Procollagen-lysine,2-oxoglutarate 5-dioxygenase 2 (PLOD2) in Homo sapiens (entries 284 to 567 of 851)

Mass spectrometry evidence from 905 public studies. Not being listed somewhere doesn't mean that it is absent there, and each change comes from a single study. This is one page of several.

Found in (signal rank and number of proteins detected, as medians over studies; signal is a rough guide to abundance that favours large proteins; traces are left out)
3D intestinal model; no. 690 of 1100 (1 study)
menstrual blood-derived mesenchymal stem cells; no. 760 of 1300 (1 study)
cardiac microtissue; no. 1200 of 3300 (1 study)
MCF-7 cells; no. 1700 of 6400 (21 studies, middle half 1200 to 2300)
A375R cells; no. 1600 of 5600 (1 study)
ovarian tumor; no. 1800 of 7300 (3 studies, 1500 to 2400)
D283 Med cells; no. 2100 of 9600 (1 study)
cardiac organoids; no. 1500 of 5000 (2 studies, 680 to 2400)
pancreatic tumor stroma; no. 950 of 1900 (1 study)
293T cells (Homo sapiens with Severe acute respiratory syndrome coronavirus 2); no. 1900 of 7600 (1 study)
Flp-In T-REx 293 cells; no. 2000 of 8300 (1 study)
OV231 cells; no. 1900 of 7200 (1 study)
EBC-1 cells; no. 1600 of 5000 (2 studies, 1000 to 2100)
MFM223 and MDA-MB-231 cells; no. 1900 of 6900 (1 study)
sonicate fluid; no. 1200 of 2700 (1 study)
1411H cells; no. 1000 of 2100 (1 study)
iPSC-derived retinal pigment epithelium; no. 2000 of 7600 (1 study)
BLM cells; no. 2000 of 7700 (1 study)
OV81.2 cells; no. 1900 of 7200 (1 study)
primary hepatocytes; no. 1600 of 4900 (3 studies, 700 to 2000)
A549-ACE2 cells; no. 1700 of 5700 (3 studies, 650 to 2000)
midbrain organoids; no. 1800 of 6300 (1 study)
LM2 cells; no. 2000 of 7400 (1 study)
MelJuSo cells; no. 1700 of 5000 (2 studies, 83 to 3200)
Huh7 cells (Homo sapiens with Severe acute respiratory syndrome coronavirus 2); no. 1800 of 5900 (2 studies, 1500 to 2100)
synovial membrane; no. 2000 of 7000 (1 study)
KURAMOCHI cells; no. 1700 of 5100 (1 study)
Caco-2 cells; no. 1700 of 5200 (5 studies, 600 to 4300)
A673 cells; no. 1900 of 6300 (1 study)
differentiated neurons; no. 1400 of 3200 (1 study)
143B cells; no. 1600 of 4500 (1 study)
semen; no. 860 of 1300 (2 studies, 480 to 1200)
iPSC-derived podocytes; no. 1400 of 3400 (1 study)
HCCLM3 cells; no. 1900 of 5800 (1 study)
HEK293 cells; no. 2000 of 6700 (38 studies, middle half 1700 to 2700)
HUVEC-CS cells; no. 1900 of 5900 (1 study)
MEL202 R625G-DEG cells; no. 2200 of 7900 (1 study)
SUM159PT cells; no. 1900 of 5600 (5 studies, 300 to 3000)
VL-17A cells; no. 2000 of 6100 (1 study)
placenta; no. 1200 of 2100 (2 studies, 550 to 1800)
brown adipocytes; no. 1400 of 3100 (1 study)
intervertebral disc; no. 950 of 1400 (1 study)
pancreatic duct-like organoids; no. 1800 of 5200 (2 studies, 1400 to 2200)
GSC456 glioblastoma stem cells; no. 2100 of 7000 (1 study)
HCC1937 cells; no. 1600 of 4100 (1 study)
H1975 cells; no. 1400 of 3000 (1 study)
WM239A cells; no. 2200 of 7200 (1 study)
thyroid gland; no. 1700 of 4100 (2 studies, 1600 to 1800)
LPS141 cells; no. 2400 of 8200 (1 study)
induced hepatocytes; no. 2000 of 5900 (1 study)
JJN-3 cells; no. 2400 of 8400 (1 study)
hepatocyte spheroids; no. 1500 of 3100 (2 studies, 1300 to 1600)
DLD-1 cells; no. 2000 of 5600 (6 studies, 1200 to 4200)
LN-229 cells; no. 1200 of 2000 (2 studies, 500 to 1900)
Tig120 fibroblasts; no. 1600 of 3500 (1 study)
293T cells; no. 2000 of 5400 (2 studies, 1900 to 2000)
pancreatic islets; no. 1800 of 4700 (1 study)
Ishikawa cells; no. 2000 of 5400 (2 studies, 1400 to 2600)
Ewing sarcoma xenograft tumors (Homo sapiens with Mus musculus); no. 2000 of 5600 (1 study)
451Lu cells; no. 1700 of 4000 (1 study)
MCF7 and T47D cells; no. 2300 of 7400 (1 study)
iPSC-derived midbrain dopaminergic neurons; no. 2300 of 6800 (2 studies, 1700 to 2900)
ovarian carcinoma; no. 1900 of 4400 (1 study)
HT-29 cells; no. 2500 of 8300 (4 studies, 390 to 3400)
T47D cells; no. 1800 of 4300 (6 studies, 1200 to 3000)
SKOV3-IP1 cells; no. 2200 of 6300 (1 study)
Expi293F cells; no. 1600 of 3400 (1 study)
high-grade glioma; no. 1900 of 4600 (1 study)
CHME3 cells; no. 1700 of 3800 (1 study)
bile duct; no. 2000 of 4600 (1 study)
low-grade serous ovarian cancer cells; no. 1700 of 3400 (1 study)
jejunal enteroids; no. 2400 of 6700 (1 study)
oral squamous cell carcinoma; no. 2000 of 4600 (1 study)
diffuse intrinsic pontine glioma cells; no. 1700 of 3300 (1 study)
SiHa cells (Homo sapiens with Human papillomavirus type 16); no. 1900 of 3900 (1 study)
RERF-LC-KJ cells; no. 1700 of 3300 (1 study)
T-REx-293 cells; no. 2500 of 7100 (2 studies, 2400 to 2600)
Huh7 xenograft tumor (Homo sapiens with Mus musculus); no. 2000 of 4400 (1 study)
K562 cells; no. 2400 of 6100 (6 studies, 1500 to 3100)
HepaRG cells; no. 1500 of 2300 (2 studies, 1400 to 1500)
colorectal tumor; no. 2200 of 5100 (4 studies, 960 to 2900)
HEK293T cells; no. 2300 of 5700 (37 studies, middle half 1600 to 2800)
subcutaneous adipose tissue; no. 2100 of 4800 (2 studies, 1400 to 2900)
trophoblast stem cells; no. 2200 of 5200 (2 studies, 1500 to 3000)
neuroepithelial stem cells; no. 1800 of 3200 (1 study)
EGI-1 cells; no. 2400 of 5800 (1 study)
colon organoids; no. 2700 of 7500 (1 study)
2102Ep cells; no. 1800 of 3200 (1 study)
LUHMES cells; no. 2200 of 4700 (2 studies, 1900 to 2500)
ReN-derived astrocytes; no. 1500 of 2300 (1 study)
triple-negative breast cancer cells; no. 1500 of 2300 (1 study)
MDA-MB-468 cells; no. 2600 of 6700 (3 studies, 1000 to 3500)
H1792 cells; no. 1700 of 2900 (1 study)
HSC-6 cells; no. 1800 of 3200 (1 study)
NCI-H929 cells; no. 3000 of 8500 (1 study)
SK-OV-3 cells; no. 2100 of 4400 (4 studies, 1800 to 3400)
colon cancer cells; no. 2500 of 6100 (1 study)
WM-266-4 cells; no. 1600 of 2500 (1 study)
breast tumor; no. 2200 of 4600 (3 studies, 1500 to 3300)
trophectoderm-like cells; no. 3000 of 8600 (1 study)
HAP1 cells; no. 2700 of 7100 (10 studies, middle half 2700 to 3400)
teratoma; no. 1900 of 3400 (1 study)
head and neck squamous cell carcinoma tumor; no. 3100 of 9200 (1 study)
SCaBER cells; no. 2400 of 5400 (1 study)
OPM-2 cells; no. 3000 of 8100 (1 study)
ACHN cells; no. 2000 of 3400 (1 study)
liver; no. 2400 of 5000 (4 studies, 1600 to 2700)
colon; no. 2600 of 5800 (2 studies, 1100 to 4000)
hESC-derived organoids; no. 2800 of 7200 (1 study)
A375 cells; no. 2600 of 6200 (10 studies, middle half 1500 to 2800)
cortical organoids; no. 2300 of 4800 (3 studies, 2000 to 3300)
COR-L24 cells; no. 3100 of 8500 (1 study)
cancer cell lines; no. 2700 of 6600 (1 study)
induced neurons; no. 2700 of 6400 (3 studies, 2300 to 6400)
KMS-34 cells; no. 2300 of 4700 (1 study)
Caki-1 cells; no. 2000 of 3400 (1 study)
embryoid bodies; no. 3000 of 7200 (1 study)
CaOV3 cells; no. 2500 of 5000 (1 study)
H1299 cells; no. 3100 of 7500 (2 studies, 2000 to 4300)
A431 cells; no. 2800 of 6200 (2 studies, 2600 to 3100)
melanoma; no. 3100 of 7400 (2 studies, 1100 to 5100)
KBM-7 cells; no. 3200 of 7500 (1 study)
KG-1a cells; no. 2800 of 6000 (1 study)
ovarian clear cell carcinoma cells; no. 2900 of 6100 (1 study)
hepatocytes; no. 2700 of 5200 (1 study)
iPSC-derived neural cells; no. 3400 of 8300 (1 study)
prostate cancer cells; no. 3400 of 8400 (2 studies, 91 to 6700)
BT-474 cells; no. 3200 of 7300 (2 studies, 1700 to 4700)
soleus muscle; no. 2900 of 5800 (1 study)
SK-MEL-2 cells; no. 3400 of 8000 (1 study)
Huh1 cells; no. 2900 of 5900 (2 studies, 1400 to 4400)
carotid atherosclerotic plaque; no. 2500 of 4400 (1 study)
C3A cells; no. 2300 of 3400 (1 study)
pancreatic tumor epithelium; no. 2200 of 3200 (1 study)
NCI-H292 cells; no. 3000 of 6000 (1 study)
22Rv1 cells; no. 2800 of 5100 (2 studies, 2000 to 3500)
kidney; no. 2600 of 4600 (2 studies, 1500 to 3700)
pancreas; no. 3100 of 6400 (2 studies, 2800 to 3400)
HGEK-16 gingival keratinocytes (Homo sapiens with Aggregatibacter actinomycetemcomitans); no. 2300 of 3300 (1 study)
HEK293 Flp-In cells; no. 3600 of 8400 (1 study)
SCC13 cells; no. 2600 of 4400 (1 study)
naive pluripotent stem cells; no. 2600 of 4300 (1 study)
HGEK-16 gingival keratinocytes (Homo sapiens with Aggregatibacter aphrophilus with Aggregatibacter actinomycetemcomitans); no. 2300 of 3300 (1 study)
MDA-MB-415 cells; no. 2500 of 4000 (1 study)
HEL92.1.7 cells; no. 3100 of 5800 (1 study)
H4 neuroglioma cells; no. 2400 of 3500 (1 study)
pancreatic neuroendocrine neoplasm; no. 3500 of 7000 (1 study)
MNT-1 cells; no. 3200 of 5800 (2 studies, 2000 to 4400)
embryonic stem cells; no. 3800 of 8100 (4 studies, 3400 to 5600)
neural progenitor cells; no. 3200 of 5700 (1 study)
pancreatic stroma; no. 3100 of 5300 (1 study)
Flp-In 293 cells; no. 3700 of 7700 (1 study)
MM.1S cells; no. 3400 of 6500 (2 studies, 3000 to 3800)
thoracic aorta; no. 3500 of 6800 (1 study)
blastocyst; no. 3200 of 5800 (1 study)
QBI-293 cells; no. 3600 of 7000 (1 study)
kidney cortex; no. 3400 of 6200 (1 study)
colon goblet cells; no. 3500 of 6800 (1 study)
Merkel cell carcinoma xenograft tumor (Homo sapiens with Mus musculus); no. 4500 of 11000 (1 study)
transplanted colon organoids; no. 3600 of 6700 (1 study)
induced pluripotent stem cells; no. 3900 of 7700 (11 studies, middle half 2900 to 4500)
germinal vesicle oocytes; no. 3400 of 6000 (1 study)
HaCaT cells; no. 4100 of 8400 (3 studies, 3900 to 4200)
patient-derived glioblastoma cells; no. 2800 of 4100 (1 study)
breast; no. 3600 of 6600 (2 studies, 2900 to 4400)
HCT116 cells; no. 4000 of 7800 (7 studies, 3700 to 4600)
HEK293T cells (Homo sapiens with Severe acute respiratory syndrome coronavirus 2); no. 3300 of 5200 (1 study)
craniopharyngioma; no. 3300 of 5300 (1 study)
pluripotent stem cells; no. 3500 of 5600 (1 study)
differentiated neural progenitor cells; no. 3600 of 5900 (1 study)
cultured cancer cells; no. 4300 of 8300 (1 study)
HaCaT cells (Homo sapiens with Human alphaherpesvirus 1); no. 3900 of 6600 (1 study)
LS180 cells; no. 5000 of 11000 (1 study)
adrenal gland; no. 4000 of 6900 (2 studies, 3700 to 4400)
telencephalic organoids; no. 3700 of 5900 (1 study)
SD-1 cells; no. 3700 of 5700 (1 study)
sperm; no. 4000 of 6800 (2 studies, 3000 to 5100)
K029A cells; no. 4000 of 6600 (1 study)
SK-MEL-147 cells; no. 4400 of 8000 (1 study)
SIG-M5 cells; no. 3900 of 5800 (1 study)
tumor; no. 4000 of 6200 (1 study)
jejunal enterocytes; no. 4100 of 6200 (1 study)
SET-2 cells; no. 4100 of 5900 (1 study)
TT cells; no. 4900 of 8100 (1 study)
BT-20 cells; no. 5100 of 8100 (1 study)
HMy2.C1R cells; no. 5000 of 7700 (1 study)
iPSC-derived neuronal cells; no. 5200 of 7600 (1 study)
medulloblastoma; no. 5400 of 8200 (1 study)
medulloblastoma tumor; no. 5500 of 8300 (1 study)

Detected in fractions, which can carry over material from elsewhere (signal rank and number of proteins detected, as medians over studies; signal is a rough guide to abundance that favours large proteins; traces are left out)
HUVEC, culture medium; no. 31 of 3100 (1 study)
hTERT-RPE1 cells, culture medium; no. 22 of 540 (1 study)
myotubes, culture medium; no. 60 of 2500 (1 study)
T98G cells, culture medium; no. 29 of 450 (1 study)
HS-5 cells, culture medium; no. 110 of 1900 (1 study)
engineered vascular tissue, soluble extract; no. 220 of 8100 (1 study)
mesenchymal stromal cells, extracellular vesicles; no. 120 of 2200 (1 study)
LN-18 cells, culture medium; no. 59 of 510 (1 study)
cancer-associated fibroblasts, culture medium; no. 170 of 4100 (1 study)
fibroblasts, organelles; no. 240 of 6700 (1 study)
HBEC34-KT cells, culture medium; no. 110 of 1400 (1 study)
trophectoderm stem cells, nanovesicles; no. 140 of 2100 (1 study)
engineered vascular tissue, ECM-enriched extract (guanidine); no. 280 of 7800 (1 study)
fibroblasts, organelles (Homo sapiens with Murine respirovirus); no. 260 of 6700 (1 study)
PC-3 cells, membranes; no. 220 of 4600 (1 study)
trophectoderm stem cells, cell surface; no. 110 of 1000 (1 study)
dental pulp stem cells, culture medium; no. 170 of 2300 (1 study)
stem cells from human exfoliated deciduous teeth, culture medium; no. 160 of 2100 (1 study)
bone marrow mesenchymal stem cells, culture medium; no. 110 of 870 (1 study)
fibroblasts, nucleus (Homo sapiens with Murine respirovirus); no. 290 of 6600 (1 study)
fibroblasts, nucleus; no. 300 of 6600 (1 study)
lung cancer cell lines, culture medium; no. 240 of 4100 (1 study)
cardiac progenitor cells, extracellular vesicles; no. 120 of 960 (2 studies, 56 to 190)
HEK293T cells, REEP5-positive ER membrane vesicles; no. 240 of 3700 (1 study)
ASC52telo cells, extracellular vesicles; no. 260 of 3700 (1 study)
A549 cells, early endosomes (Homo sapiens with Influenza A virus); no. 360 of 7400 (1 study)
amniotic mesenchymal stem cells, culture medium; no. 140 of 970 (1 study)
pancreatic stellate cells, culture medium; no. 200 of 2100 (1 study)
fibroblasts, culture medium; no. 88 of 400 (1 study)
H1650 cells, culture medium; no. 120 of 730 (1 study)
BJ fibroblasts, protein aggregates; no. 180 of 1500 (1 study)
MRC-5 cells, membranes; no. 140 of 870 (1 study)
adipose-derived mesenchymal stromal cells, culture medium; no. 300 of 3700 (2 studies, 230 to 360)
A549 cells, late endosomes (Homo sapiens with Influenza A virus); no. 420 of 7200 (1 study)
bone marrow mesenchymal stromal cells, culture medium; no. 220 of 1900 (1 study)
ARPE-19 cells, late endosomes; no. 260 of 2400 (1 study)
A549 cells, culture medium; no. 280 of 2900 (2 studies, 250 to 310)
WI-26 fibroblasts, culture medium; no. 240 of 2000 (1 study)
vascular smooth muscle cells, extracellular vesicles; no. 260 of 2300 (2 studies, 190 to 340)
umbilical vein endothelial cells, mitochondria (Homo sapiens with Acinetobacter baumannii); no. 300 of 2600 (1 study)
brain microvascular endothelial cells, extracellular vesicles; no. 320 of 2900 (1 study)
HUVEC, extracellular matrix deposit; no. 260 of 1700 (1 study)
PANC-1 cells, culture medium; no. 290 of 2000 (2 studies, 120 to 460)
ARPE-19 cells, early endosomes; no. 330 of 2600 (1 study)
trophectoderm stem cells, extracellular vesicles; no. 310 of 2300 (1 study)
3D bone model, culture medium; no. 330 of 2300 (1 study)
MDA-MB-231 cells, culture medium; no. 370 of 2700 (3 studies, 160 to 560)
glioblastoma cells, mitochondria-associated membranes; no. 640 of 7500 (1 study)
HEK293T cells, SEC61b-positive ER membrane vesicles; no. 320 of 1700 (1 study)
HEK293T cells, gel filtration complex fractions; no. 310 of 1500 (1 study)
U2OS cells, mitochondria; no. 380 of 2100 (1 study)
colorectal cancer cell lines, culture medium; no. 530 of 4100 (1 study)
N/TERT keratinocytes, cell surface; no. 470 of 2800 (1 study)
HEK293F cells, microsomes; no. 540 of 3500 (1 study)
pancreatic cancer cell lines, culture medium; no. 600 of 4100 (1 study)
HNSCC cell lines, culture medium; no. 510 of 3000 (1 study)
BEAS-2B cells, cytoplasm; no. 580 of 3800 (1 study)
HEK293 cells, culture medium; no. 340 of 1300 (1 study)
HepG2 cells, mitochondria; no. 390 of 1700 (1 study)
umbilical vein endothelial cells, mitochondria; no. 520 of 2900 (1 study)
COLO 205 cells, culture medium; no. 460 of 2200 (1 study)
PNT2 cells, membranes; no. 540 of 3000 (1 study)
fibroblasts, mitochondria-enriched membranes; no. 550 of 3100 (1 study)
SUIT-2 cells, culture medium; no. 440 of 1900 (1 study)
Caco-2 cells, culture medium; no. 480 of 2200 (1 study)
amniotic fluid, extracellular vesicles; no. 680 of 4100 (2 studies, 510 to 850)
keratinocytes, culture medium; no. 440 of 1600 (1 study)
bronchial epithelial cells, mucus; no. 690 of 4000 (1 study)
MHCCLM3 cells, extracellular vesicles; no. 430 of 1500 (1 study)
U2OS cells, mitochondrial membranes; no. 670 of 3600 (1 study)
IMR-90 cells, soluble fraction; no. 950 of 7100 (1 study)
MCF-7 cells, extracellular vesicles; no. 500 of 2000 (1 study)
fibroblasts, mitochondria; no. 560 of 2300 (1 study)
kidney organoids, cellular fraction; no. 770 of 4100 (1 study)
HEK293T cells, microsomes; no. 960 of 6400 (1 study)
glioblastoma cells, culture medium; no. 590 of 2400 (1 study)
breast fibroblasts, extracellular vesicles; no. 540 of 1900 (1 study)
K562 cells, mitochondria soluble fraction; no. 610 of 2200 (1 study)
nasal epithelial cells, mucus; no. 820 of 4000 (1 study)
RPE1 cells, chromatin; no. 910 of 4600 (1 study)
U2OS cells, mitochondria-enriched membranes; no. 850 of 3900 (1 study)
SiHa cells, cytoplasm; no. 640 of 2200 (1 study)
myoblasts, membranes; no. 780 of 3000 (1 study)
fibroblasts, cytosol (Homo sapiens with Murine respirovirus); no. 1200 of 5900 (1 study)
HEK293 cells, mitochondria; no. 1300 of 7000 (2 studies, 840 to 1800)
pancreatic ductal adenocarcinoma cells, secretome; no. 880 of 3100 (1 study)
fibroblasts, cytosol; no. 1200 of 6100 (1 study)
BEAS-2B cells, nucleus; no. 980 of 3600 (1 study)
foreskin fibroblasts, cytoplasm; no. 1300 of 5900 (1 study)
HEK293F cells, cytoplasm; no. 1300 of 5700 (1 study)
metastatic melanoma tissue, extracellular vesicles; no. 1300 of 6000 (1 study)
PC-3 cells, extracellular vesicles; no. 1000 of 3600 (1 study)
MDA-MB-231 cells, membranes; no. 1100 of 4300 (1 study)
Huh7 cells, cytoplasm; no. 1400 of 5700 (1 study)
iPSC-derived cardiac fibroblast matrix, decellularized extracellular matrix; no. 1600 of 5700 (1 study)